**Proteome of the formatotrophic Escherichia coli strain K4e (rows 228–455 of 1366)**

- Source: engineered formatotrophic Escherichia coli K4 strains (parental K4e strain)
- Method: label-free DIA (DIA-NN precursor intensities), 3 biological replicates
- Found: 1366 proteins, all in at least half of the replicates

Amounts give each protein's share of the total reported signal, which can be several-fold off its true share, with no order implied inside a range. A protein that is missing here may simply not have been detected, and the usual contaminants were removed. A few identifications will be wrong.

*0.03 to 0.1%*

| gene | protein |
| --- | --- |
| accA | Acetyl-coenzyme A carboxylase carboxyl transferase subunit alpha |
| accC | Biotin carboxylase |
| accD | Acetyl-coenzyme A carboxylase carboxyl transferase subunit beta |
| ackA | Acetate kinase |
| acpP | Acyl carrier protein |
| acs | Acetyl-coenzyme A synthetase |
| acuI | Probable acrylyl-CoA reductase AcuI |
| adhP | Alcohol dehydrogenase, propanol-preferring |
| adk | Adenylate kinase |
| agp | Glucose-1-phosphatase |
| AIDFTPGQLLGSVSGELGLR | Formate dehydrogenase |
| argB | Acetylglutamate kinase |
| argD | Acetylornithine/succinyldiaminopimelate aminotransferase |
| argG | Argininosuccinate synthase |
| argH | Argininosuccinate lyase |
| argI | Ornithine carbamoyltransferase chain I |
| argS | Arginine--tRNA ligase |
| argT | Lysine-arginine-ornithine-binding periplasmic protein |
| aroG | Phospho-2-dehydro-3-deoxyheptonate aldolase, Phe-sensitive |
| aspA | Aspartate ammonia-lyase |
| atpF | ATP synthase subunit b |
| atpG | ATP synthase gamma chain |
| avtA | Valine--pyruvate aminotransferase |
| bamA | Outer membrane protein assembly factor BamA |
| bglA | 6-phospho-beta-glucosidase BglA |
| btuE | Vitamin B12 transport periplasmic protein BtuE |
| can | Carbonic anhydrase 2 |
| cpxR | Transcriptional regulatory protein CpxR |
| curA | NADPH-dependent curcumin reductase |
| cydA | Cytochrome bd-I ubiquinol oxidase subunit 1 |
| cysJ | Sulfite reductase |
| dacC | D-alanyl-D-alanine carboxypeptidase DacC |
| dapA | 4-hydroxy-tetrahydrodipicolinate synthase |
| dcp | Peptidyl-dipeptidase dcp |
| deoC | Deoxyribose-phosphate aldolase |
| der |  |
| dkgA | 2,5-diketo-D-gluconic acid reductase A |
| dnaJ | Chaperone protein DnaJ |
| eda | KHG/KDPG aldolase |
| efp | Elongation factor P |
| elaB | Protein ElaB |
| fabD | Malonyl CoA-acyl carrier protein transacylase |
| fabG | 3-oxoacyl-[acyl-carrier-protein] reductase FabG |
| fabH | 3-oxoacyl-[acyl-carrier-protein] synthase 3 |
| ffh | Signal recognition particle protein |
| fkpA | FKBP-type peptidyl-prolyl cis-trans isomerase FkpA |
| fldA | Flavodoxin-1 |
| flu | Antigen 43 |
| ftsY | Signal recognition particle receptor FtsY |
| ftsZ | Cell division protein FtsZ |
| fumA | Fumarate hydratase class I, aerobic |
| fumC | Fumarate hydratase class II |
| galF | UTP--glucose-1-phosphate uridylyltransferase |
| gatA | Galactitol-specific phosphotransferase enzyme IIA component |
| gatB | Galactitol-specific phosphotransferase enzyme IIB component |
| gatD | Galactitol-1-phosphate 5-dehydrogenase |
| gcd | Quinoprotein glucose dehydrogenase |
| gcvH | Glycine cleavage system H protein |
| ghrB | Glyoxylate/hydroxypyruvate reductase B |
| glcB | Malate synthase G |
| glgA | Glycogen synthase |
| glgC | Glucose-1-phosphate adenylyltransferase |
| glk | Glucokinase |
| glmM | Phosphoglucosamine mutase |
| glnA | Glutamine synthetase |
| glnS | Glutamine--tRNA ligase |
| gltI | Glutamate/aspartate periplasmic-binding protein |
| gltX | Glutamate--tRNA ligase |
| gmhA | Phosphoheptose isomerase |
| gpr | L-glyceraldehyde 3-phosphate reductase |
| grcA | Autonomous glycyl radical cofactor |
| gstA | Glutathione S-transferase GstA |
| gstB | Glutathione S-transferase GstB |
| gyrB | DNA gyrase subunit B |
| hchA | Molecular chaperone Hsp31 and glyoxalase 3 |
| hdeA | Acid stress chaperone HdeA |
| hemB | Delta-aminolevulinic acid dehydratase |
| hemL | Glutamate-1-semialdehyde 2,1-aminomutase |
| hemX | Putative uroporphyrinogen-III C-methyltransferase |
| hflC | Modulator of FtsH protease HflC |
| hflK | Modulator of FtsH protease HflK |
| hisD | Histidinol dehydrogenase |
| hisG | ATP phosphoribosyltransferase |
| hisJ | Histidine-binding periplasmic protein |
| hldE | Bifunctional protein HldE |
| ibpA | Small heat shock protein IbpA |
| ihfA | Integration host factor subunit alpha |
| ihfB | Integration host factor subunit beta |
| ilvI | Acetolactate synthase isozyme 3 large subunit |
| infC | Translation initiation factor IF-3 |
| ispG | 4-hydroxy-3-methylbut-2-en-1-yl diphosphate synthase |
| ldhA | D-lactate dehydrogenase |
| lepA | Elongation factor 4 |
| lptD | LPS-assembly protein LptD |
| lysC | Lysine-sensitive aspartokinase 3 |
| maeA | NAD-dependent malic enzyme |
| manX | PTS system mannose-specific EIIAB component |
| map | Methionine aminopeptidase |
| mdoG | Glucans biosynthesis protein G |
| mdtF | Multidrug resistance protein MdtF |
| metA | Homoserine O-succinyltransferase |
| metB | Cystathionine gamma-synthase |
| metH | Methionine synthase |
| metL | Bifunctional aspartokinase/homoserine dehydrogenase 2 |
| mfd | Transcription-repair-coupling factor |
| mscS | Small-conductance mechanosensitive channel |
| mtlD | Mannitol-1-phosphate 5-dehydrogenase |
| mtnN | 5'-methylthioadenosine/S-adenosylhomocysteine nucleosidase |
| ndk | Nucleoside diphosphate kinase |
| nuoF | NADH-quinone oxidoreductase subunit F |
| nusG | Transcription termination/antitermination protein NusG |
| ompR | Transcriptional regulatory protein OmpR |
| osmY | Osmotically-inducible protein Y |
| otsA | Alpha,alpha-trehalose-phosphate synthase |
| panC | Pantothenate synthetase |
| pepA | Cytosol aminopeptidase |
| pepP | Xaa-Pro aminopeptidase |
| pepQ | Xaa-Pro dipeptidase |
| pepT | Peptidase T |
| pfkA | 6-phosphofructokinase isozyme 1 |
| pfkB | 6-phosphofructokinase isozyme 2 |
| pgl | 6-phosphogluconolactonase |
| pgm | Phosphoglucomutase |
| pheS | Phenylalanine--tRNA ligase alpha subunit |
| pmbA | Protein PmbA |
| polA | DNA polymerase I |
| potA | Spermidine/putrescine import ATP-binding protein PotA |
| ppiB | Peptidyl-prolyl cis-trans isomerase B |
| ppiD | Peptidyl-prolyl cis-trans isomerase D |
| proA | Gamma-glutamyl phosphate reductase |
| prpB | Methylisocitrate lyase |
| prpD | 2-methylcitrate dehydratase |
| purB | Adenylosuccinate lyase |
| purC | Phosphoribosylaminoimidazole-succinocarboxamide synthase |
| purH | Bifunctional purine biosynthesis protein PurH |
| purR | HTH-type transcriptional repressor PurR |
| purT | Phosphoribosylglycinamide formyltransferase 2 |
| pyrC | Dihydroorotase |
| pyrG | CTP synthase |
| pyrI | Aspartate carbamoyltransferase regulatory chain |
| rbsB | D-ribose-binding periplasmic protein |
| recA | Protein RecA |
| rhlB | ATP-dependent RNA helicase RhlB |
| rnb | Exoribonuclease 2 |
| rnr | Ribonuclease R |
| rob | Right origin-binding protein |
| rpiA | Ribose-5-phosphate isomerase A |
| rplP | 50S ribosomal protein L16 |
| rplT | 50S ribosomal protein L20 |
| rplU | 50S ribosomal protein L21 |
| rpmA | 50S ribosomal protein L27 |
| rpmD | 50S ribosomal protein L30 |
| rpmF | 50S ribosomal protein L32 |
| rpoD | RNA polymerase sigma factor RpoD |
| rpsF | 30S ribosomal protein S6 |
| rpsL | 30S ribosomal protein S12 |
| rpsO | 30S ribosomal protein S15 |
| rpsP | 30S ribosomal protein S16 |
| rpsR | 30S ribosomal protein S18 |
| rpsS | 30S ribosomal protein S19 |
| rpsT | 30S ribosomal protein S20 |
| rpsU | 30S ribosomal protein S21 |
| rraA | Regulator of ribonuclease activity A |
| secD | Protein translocase subunit SecD |
| selB | Selenocysteine-specific elongation factor |
| selD | Selenide, water dikinase |
| slyB | Outer membrane lipoprotein SlyB |
| slyD | FKBP-type peptidyl-prolyl cis-trans isomerase SlyD |
| speA | Biosynthetic arginine decarboxylase |
| ssb | Single-stranded DNA-binding protein |
| sseA | 3-mercaptopyruvate sulfurtransferase |
| sthA | Soluble pyridine nucleotide transhydrogenase |
| surA | Chaperone SurA |
| thiC | Phosphomethylpyrimidine synthase |
| thrC | Threonine synthase |
| tnaA | Tryptophanase |
| tolB | Protein TolB |
| tolC | Outer membrane protein TolC |
| topA | DNA topoisomerase 1 |
| trpB | Tryptophan synthase beta chain |
| trxA | Thioredoxin-1 |
| trxB | Thioredoxin reductase |
| tyrA | T-protein |
| tyrB | Aromatic-amino-acid aminotransferase |
| tyrS | Tyrosine--tRNA ligase |
| udp | Uridine phosphorylase |
| upp | Uracil phosphoribosyltransferase |
| uspE | Universal stress protein E |
| uspF | Universal stress protein F |
| uspG | Universal stress protein G |
| uvrA | UvrABC system protein A |
| uvrB | UvrABC system protein B |
| yaeH | UPF0325 protein YaeH |
| yajC | UPF0092 membrane protein YajC |
| yajO | Uncharacterized oxidoreductase YajO |
| ybaY | Uncharacterized lipoprotein YbaY |
| ybeZ | PhoH-like protein |
| ybgI | Putative GTP cyclohydrolase 1 type 2 |
| ybiB | Uncharacterized protein YbiB |
| ybjP | Uncharacterized lipoprotein YbjP |
| ycaC | Uncharacterized protein YcaC |
| yccU | Uncharacterized protein YccU |
| ycfD | 50S ribosomal protein L16 arginine hydroxylase |
| yciO | Uncharacterized protein YciO |
| ydbC | Putative oxidoreductase YdbC |
| ydbK | Probable pyruvate-flavodoxin oxidoreductase |
| ydfG | NADP-dependent 3-hydroxy acid dehydrogenase YdfG |
| ydgA | Protein YdgA |
| ydgH | Protein YdgH |
| ydhF | Oxidoreductase YdhF |
| ydiJ | Uncharacterized protein YdiJ |
| ydjA | Putative NAD(P)H nitroreductase YdjA |
| yeeX | UPF0265 protein YeeX |
| yeeZ | Protein YeeZ |
| yfbU | UPF0304 protein YfbU |
| yfcH | Epimerase family protein YfcH |
| yfiF | Uncharacterized tRNA/rRNA methyltransferase YfiF |
| yggE | Uncharacterized protein YggE |
| yghA | Uncharacterized oxidoreductase YghA |
| ygiN | Probable quinol monooxygenase YgiN |
| yhcB | Inner membrane protein YhcB |
| yhiI | Uncharacterized protein YhiI |
| yhjJ | Protein YhjJ |
| yibF | Uncharacterized GST-like protein YibF |
| ynhG | Probable L,D-transpeptidase YnhG |
| yqjD | Uncharacterized protein YqjD |
| yqjG | Glutathionyl-hydroquinone reductase YqjG |
| ytfQ | ABC transporter periplasmic-binding protein YtfQ |